## Proteins in untreated human LS174T colorectal carcinoma cells [1-247 of 3470]

LS174T is a human colorectal adenocarcinoma cell line with an activating KRAS mutation. Cells grown near confluence were exposed to vehicle (0.1% DMSO) for 2 hours, then lysed whole. Proteins were quantified by label-free mass spectrometry as the untreated reference for a drug-combination study.

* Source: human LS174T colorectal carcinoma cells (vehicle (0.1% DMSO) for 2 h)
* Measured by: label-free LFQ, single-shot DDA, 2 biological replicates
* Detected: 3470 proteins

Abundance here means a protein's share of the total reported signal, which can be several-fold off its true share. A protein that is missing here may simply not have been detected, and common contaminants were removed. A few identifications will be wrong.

Symbol	Description	Abundance (%)
ACTB	Actin, cytoplasmic 1	3
HSP90AB1	Heat shock protein HSP 90-beta	2
HSPA8	Heat shock cognate 71 kDa protein	1.8
GAPDH	Glyceraldehyde-3-phosphate dehydrogenase	1.8
KRT8	Keratin, type II cytoskeletal 8	1.7
TUBA1B	Tubulin alpha-1B chain	1.3
TUBB4B	Tubulin beta-4B chain	1
FASN	Fatty acid synthase	0.99
HSPD1	60 kDa heat shock protein, mitochondrial	0.99
ENO1	Alpha-enolase	0.96
EEF2	Elongation factor 2	0.94
EEF1A1/EEF1A1P5	Elongation factor 1-alpha 1	0.92
PKM	Pyruvate kinase PKM	0.81
KRT18	Keratin, type I cytoskeletal 18	0.8
ALDOA	Fructose-bisphosphate aldolase A	0.78
PRDX1	Peroxiredoxin-1	0.75
MYH9	Myosin-9	0.73
LDHA	L-lactate dehydrogenase A chain	0.65
FABP5	Fatty acid-binding protein 5	0.63
PPIA	Peptidyl-prolyl cis-trans isomerase A	0.62
HSP90AA1	Heat shock protein HSP 90-alpha	0.59
ACTN4	Alpha-actinin-4	0.57
CFL1	Cofilin-1	0.55
H2BC9/H2BC18	Histone H2B type 1-H	0.55
TPI1	Triosephosphate isomerase	0.55
LDHB	L-lactate dehydrogenase B chain	0.54
HNRNPA2B1	Heterogeneous nuclear ribonucleoproteins A2/B1	0.52
ANXA2/ANXA2P2	Annexin A2	0.51
HNRNPA1	Heterogeneous nuclear ribonucleoprotein A1	0.48
KRT19	Keratin, type I cytoskeletal 19	0.47
EIF4A1	Eukaryotic initiation factor 4A-I	0.46
H2AC14/H2AC12/H2AJ/…	Histone H2A type 1-J	0.45
HNRNPK	Heterogeneous nuclear ribonucleoprotein K	0.45
NPM1	Nucleophosmin	0.44
H4C1	Histone H4	0.43
NCL	Nucleolin	0.42
SPTBN1	Spectrin beta chain, non-erythrocytic 1	0.42
PFN1	Profilin-1	0.41
HSPA9	Stress-70 protein, mitochondrial	0.4
CLTC	Clathrin heavy chain 1	0.39
LMNA	Prelamin-A/C	0.39
PGK1	Phosphoglycerate kinase 1	0.39
P4HB	Protein disulfide-isomerase	0.37
PDIA3	Protein disulfide-isomerase A3	0.37
NME2	Nucleoside diphosphate kinase B	0.37
FLNA	Filamin-A	0.36
ATP5F1B	ATP synthase F(1) complex subunit beta, mitochondrial	0.36
HSPA5	Endoplasmic reticulum chaperone BiP	0.36
FLNB	Filamin-B	0.35
TMSB4X	Thymosin beta-4	0.32
MDH2	Malate dehydrogenase, mitochondrial	0.32
AHNAK	Neuroblast differentiation-associated protein AHNAK	0.32
YWHAZ	14-3-3 protein zeta/delta	0.32
PLEC	Plectin	0.31
GSTP1	Glutathione S-transferase P	0.31
HMGB1	High mobility group protein B1	0.31
RACK1	Small ribosomal subunit protein RACK1	0.31
CALR	Calreticulin	0.3
EIF5A/EIF5AL1	Eukaryotic translation initiation factor 5A-1	0.3
LGALS4	Galectin-4	0.29
HSP90B1	Endoplasmin	0.28
HNRNPU	Heterogeneous nuclear ribonucleoprotein U	0.28
RPSA	Small ribosomal subunit protein uS2	0.28
ATP5F1A	ATP synthase F(1) complex subunit alpha, mitochondrial	0.28
RPL4	Large ribosomal subunit protein uL4	0.27
PHGDH	D-3-phosphoglycerate dehydrogenase	0.26
PABPC1	Polyadenylate-binding protein 1	0.26
HSPE1	10 kDa heat shock protein, mitochondrial	0.25
TXN	Thioredoxin	0.25
YWHAE	14-3-3 protein epsilon	0.25
CALM3/CALM2/CALM1	Calmodulin-3	0.24
YBX1	Y-box-binding protein 1	0.24
PA2G4	Proliferation-associated protein 2G4	0.24
ACTA1/ACTC1	Actin, alpha skeletal muscle	0.24
HNRNPH1	Heterogeneous nuclear ribonucleoprotein H	0.23
GPI	Glucose-6-phosphate isomerase	0.23
DDX5	Probable ATP-dependent RNA helicase DDX5	0.23
CCT2	T-complex protein 1 subunit beta	0.23
VIL1	Villin-1	0.23
RPLP2	Large ribosomal subunit protein P2	0.23
CCT3	T-complex protein 1 subunit gamma	0.23
RPL6	Large ribosomal subunit protein eL6	0.22
HNRNPM	Heterogeneous nuclear ribonucleoprotein M	0.22
RPS8	Small ribosomal subunit protein eS8	0.22
RPL5	Large ribosomal subunit protein uL18	0.22
TAGLN2	Transgelin-2	0.21
CCT8	T-complex protein 1 subunit theta	0.21
EEF1G	Elongation factor 1-gamma	0.21
RPS3A	Small ribosomal subunit protein eS1	0.21
HNRNPA3	Heterogeneous nuclear ribonucleoprotein A3	0.21
PPIB	Peptidyl-prolyl cis-trans isomerase B	0.21
EPPK1	Epiplakin	0.2
IDH1	Isocitrate dehydrogenase [NADP] cytoplasmic	0.2
TKT	Transketolase	0.2
ATP1A1	Sodium/potassium-transporting ATPase subunit alpha-1	0.2
IDH2	Isocitrate dehydrogenase [NADP], mitochondrial	0.2
LGALS3	Galectin-3	0.2
STIP1	Stress-induced-phosphoprotein 1	0.2
RAN	GTP-binding nuclear protein Ran	0.2
TMSB10	Thymosin beta-10	0.19
RPL12	Large ribosomal subunit protein uL11	0.19
RPL7	Large ribosomal subunit protein uL30	0.19
SFPQ	Splicing factor, proline- and glutamine-rich	0.19
RPL3	Large ribosomal subunit protein uL3	0.19
EPRS1	Bifunctional glutamate/proline--tRNA ligase	0.19
HNRNPC	Heterogeneous nuclear ribonucleoproteins C1/C2	0.18
HSPA1B/HSPA1A	Heat shock 70 kDa protein 1B	0.18
TUBB	Tubulin beta chain	0.18
RPL7A	Large ribosomal subunit protein eL8	0.18
PCBP1	Poly(rC)-binding protein 1	0.17
CCT5	T-complex protein 1 subunit epsilon	0.17
SYNCRIP	Heterogeneous nuclear ribonucleoprotein Q	0.17
RPS3	Small ribosomal subunit protein uS3	0.17
UBA1	Ubiquitin-like modifier-activating enzyme 1	0.17
TUFM	Elongation factor Tu, mitochondrial	0.17
TPM3	Tropomyosin alpha-3 chain	0.16
DSP	Desmoplakin	0.16
GDI2	Rab GDP dissociation inhibitor beta	0.16
HNRNPL	Heterogeneous nuclear ribonucleoprotein L	0.16
PDIA4	Protein disulfide-isomerase A4	0.16
SOD1	Superoxide dismutase [Cu-Zn]	0.16
RPS12	Small ribosomal subunit protein eS12	0.16
EEF1D	Elongation factor 1-delta	0.16
ILF3	Interleukin enhancer-binding factor 3	0.16
TRIM28	Transcription intermediary factor 1-beta	0.16
RPL18	Large ribosomal subunit protein eL18	0.15
CCT4	T-complex protein 1 subunit delta	0.15
HSPA4	Heat shock 70 kDa protein 4	0.15
IMPDH2	Inosine-5'-monophosphate dehydrogenase 2	0.15
RPLP0/RPLP0P6	Large ribosomal subunit protein uL10	0.15
TCP1	T-complex protein 1 subunit alpha	0.15
RPS4X	Small ribosomal subunit protein eS4, X isoform	0.15
XRCC6	X-ray repair cross-complementing protein 6	0.15
CCT6A	T-complex protein 1 subunit zeta	0.15
AHCY	Adenosylhomocysteinase	0.15
HNRNPD	Heterogeneous nuclear ribonucleoprotein D0	0.15
RPS2	Small ribosomal subunit protein uS5	0.14
RPS19	Small ribosomal subunit protein eS19	0.14
ALDH1A1	Aldehyde dehydrogenase 1A1	0.14
PGAM1	Phosphoglycerate mutase 1	0.14
SLC12A2	Solute carrier family 12 member 2	0.13
ANXA1	Annexin A1	0.13
CLIC1	Chloride intracellular channel protein 1	0.13
CCT7	T-complex protein 1 subunit eta	0.13
RPL13	Large ribosomal subunit protein eL13	0.13
EIF4G1	Eukaryotic translation initiation factor 4 gamma 1	0.13
LMNB1	Lamin-B1	0.13
SHMT2	Serine hydroxymethyltransferase, mitochondrial	0.13
NARS1	Asparagine--tRNA ligase, cytoplasmic	0.13
RPS27A/UBA52/UBB/…	Ubiquitin-ribosomal protein eS31 fusion protein	0.13
SLC25A6	ADP/ATP translocase 3	0.13
MYL6	Myosin light polypeptide 6	0.13
RPL15	Large ribosomal subunit protein eL15	0.13
XRCC5	X-ray repair cross-complementing protein 5	0.13
WDR1	WD repeat-containing protein 1	0.13
PEBP1	Phosphatidylethanolamine-binding protein 1	0.13
DHX9	ATP-dependent RNA helicase A	0.13
CSE1L	Exportin-2	0.13
PRDX6	Peroxiredoxin-6	0.13
TPM4	Tropomyosin alpha-4 chain	0.13
VCP	Transitional endoplasmic reticulum ATPase	0.13
RPS9	Small ribosomal subunit protein uS4	0.12
PSMD2	26S proteasome non-ATPase regulatory subunit 2	0.12
GOT2	Aspartate aminotransferase, mitochondrial	0.12
PRKDC	DNA-dependent protein kinase catalytic subunit	0.12
EEF1B2	Elongation factor 1-beta	0.12
RPL10A	Large ribosomal subunit protein uL1	0.12
HNRNPF	Heterogeneous nuclear ribonucleoprotein F	0.12
PTBP1	Polypyrimidine tract-binding protein 1	0.12
MTHFD1	C-1-tetrahydrofolate synthase, cytoplasmic	0.12
DYNC1H1	Cytoplasmic dynein 1 heavy chain 1	0.12
RPL27	Large ribosomal subunit protein eL27	0.12
SET	Protein SET	0.12
PSAT1	Phosphoserine aminotransferase	0.12
TALDO1	Transaldolase	0.12
KHSRP	Far upstream element-binding protein 2	0.11
VDAC1	Non-selective voltage-gated ion channel VDAC1	0.11
CKB	Creatine kinase B-type	0.11
EIF3A	Eukaryotic translation initiation factor 3 subunit A	0.11
SND1	Staphylococcal nuclease domain-containing protein 1	0.11
RPS18	Small ribosomal subunit protein uS13	0.11
PRDX2	Peroxiredoxin-2	0.11
DDX39A	ATP-dependent RNA helicase DDX39A	0.11
PPA1	Inorganic pyrophosphatase	0.11
SERPINB1	Leukocyte elastase inhibitor	0.11
TFRC	Transferrin receptor protein 1	0.11
RPS13	Small ribosomal subunit protein uS15	0.11
PCNA	Proliferating cell nuclear antigen	0.11
PARK7	Parkinson disease protein 7	0.11
PRDX3	Thioredoxin-dependent peroxide reductase, mitochondrial	0.11
RPS21	Small ribosomal subunit protein eS21	0.11
VARS1	Valine--tRNA ligase	0.11
RPL17	Large ribosomal subunit protein uL22	0.1
LRPPRC	Leucine-rich PPR motif-containing protein, mitochondrial	0.1
MATR3	Matrin-3	0.1
PSMA1	Proteasome subunit alpha type-1	0.1
VDAC2	Non-selective voltage-gated ion channel VDAC2	0.1
AGR2	Anterior gradient protein 2 homolog	0.1
ARHGDIA	Rho GDP-dissociation inhibitor 1	0.1
RPS20	Small ribosomal subunit protein uS10	0.1
KPNB1	Importin subunit beta-1	0.1
H2BC17/H2BC3/H2BC26/…	Histone H2B type 1-O	0.1
RPL32	Large ribosomal subunit protein eL32	0.1
PTGES3	Prostaglandin E synthase 3	0.097
RPS16	Small ribosomal subunit protein uS9	0.097
GANAB	Neutral alpha-glucosidase AB	0.097
UGDH	UDP-glucose 6-dehydrogenase	0.096
PHB1	Prohibitin 1	0.095
FKBP4	Peptidyl-prolyl cis-trans isomerase FKBP4	0.095
MYL12A/MYL12B	Myosin regulatory light chain 12A	0.095
G3BP1	Ras GTPase-activating protein-binding protein 1	0.095
MDH1	Malate dehydrogenase, cytoplasmic	0.094
FUS	RNA-binding protein FUS	0.094
ATIC	Bifunctional purine biosynthesis protein ATIC	0.094
PSMA5	Proteasome subunit alpha type-5	0.094
IQGAP1	Ras GTPase-activating-like protein IQGAP1	0.093
NAP1L1	Nucleosome assembly protein 1-like 1	0.093
SERBP1	SERPINE1 mRNA-binding protein 1	0.093
TLN1	Talin-1	0.092
RANBP1	Ran-specific GTPase-activating protein	0.092
NONO	Non-POU domain-containing octamer-binding protein	0.092
DDX3X	ATP-dependent RNA helicase DDX3X	0.092
HDGF	Hepatoma-derived growth factor	0.092
PHB2	Prohibitin-2	0.091
PDIA6	Protein disulfide-isomerase A6	0.091
TRAP1	Heat shock protein 75 kDa, mitochondrial	0.09
MIF	Macrophage migration inhibitory factor	0.089
RPL10	Large ribosomal subunit protein uL16	0.089
HNRNPAB	Heterogeneous nuclear ribonucleoprotein A/B	0.088
RPS11	Small ribosomal subunit protein uS17	0.088
YWHAQ	14-3-3 protein theta	0.088
RBBP4	Histone-binding protein RBBP4	0.087
PSMA7	Proteasome subunit alpha type-7	0.087
JUP	Junction plakoglobin	0.086
SRSF3	Serine/arginine-rich splicing factor 3	0.085
PGD	6-phosphogluconate dehydrogenase, decarboxylating	0.083
ACLY	ATP-citrate synthase	0.083
TXNDC5	Thioredoxin domain-containing protein 5	0.082
PAICS	Bifunctional phosphoribosylaminoimidazole carboxylase/phosphoribosylaminoimidazole succinocarboxamide synthetase	0.082
RPS14	Small ribosomal subunit protein uS11	0.082
PCBP2	Poly(rC)-binding protein 2	0.082
YWHAB	14-3-3 protein beta/alpha	0.082
EIF3B	Eukaryotic translation initiation factor 3 subunit B	0.081
STRAP	Serine-threonine kinase receptor-associated protein	0.081
RPL11	Large ribosomal subunit protein uL5	0.081
CS	Citrate synthase, mitochondrial	0.08
EPCAM	Epithelial cell adhesion molecule	0.079

Actin, HSP90, HSC70 and GAPDH lead the list, with keratin 8 close behind, as in other simple epithelia. Fatty acid synthase (FASN) is among the ten most abundant proteins, in line with the active lipogenesis often seen in colorectal cancer cells.